**PS P-18:0_18:2**

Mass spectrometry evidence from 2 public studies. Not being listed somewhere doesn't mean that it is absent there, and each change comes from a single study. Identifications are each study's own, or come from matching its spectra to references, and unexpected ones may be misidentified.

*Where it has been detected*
* inguinal adipose tissue (Mus musculus)  1 study
* perigonadal adipose tissue (Mus musculus)  1 study
* spinal cord (Mus musculus)  1 study